== Gallus gallus SCRN3, Uncharacterized protein ==

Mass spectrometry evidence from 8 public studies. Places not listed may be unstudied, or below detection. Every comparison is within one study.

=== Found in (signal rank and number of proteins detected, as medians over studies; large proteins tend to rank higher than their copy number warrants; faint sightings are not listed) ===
• breast muscle	#700 of 1300 (1 study)
• DT40 cells	#2200 of 6100 (1 study)
• bursa of Fabricius (Gallus gallus with Reticuloendotheliosis virus)	#2700 of 5600 (1 study)
• midbrain	#3300 of 5800 (1 study)
• brain	#3500 of 6300 (1 study)
• liver	#3300 of 5300 (1 study)
• chondrogenic micromass culture	#4100 of 5900 (1 study)

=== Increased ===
• day 15 vs day 1 of chondrogenic culture [chondrogenic micromass cultures from chicken embryonic limb bud chondroprogenitor cells]: 2.5-fold (n=3)
• day 6 vs day 1 of chondrogenic culture [chondrogenic micromass cultures from chicken embryonic limb bud chondroprogenitor cells]: 2.3-fold (n=3)

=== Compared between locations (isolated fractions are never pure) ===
• migrasomes (collagen) vs cell body [Gallus gallus embryo cells]: 1.6-fold lower (n=3)
• migrasomes (trypsin) vs cell body [Gallus gallus embryo cells]: 1.7-fold lower (n=2)